PA14_50610 (Probable short-chain dehydrogenase), Pseudomonas aeruginosa [A0A0H2Z7I5]

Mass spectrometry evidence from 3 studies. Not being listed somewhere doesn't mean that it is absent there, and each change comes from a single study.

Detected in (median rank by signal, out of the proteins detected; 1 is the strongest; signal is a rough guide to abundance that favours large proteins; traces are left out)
pellicle biofilm	#590 of 1800 (1 study)
cultured cells	#2100 of 3600 (2 studies, 1400 to 2800)

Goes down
Pseudomonas aeruginosa UCBPP-PA14 cells in MOPS minimal medium; nutrient-replete growth vs 48 h nitrogen starvation: 2.9-fold (n=4)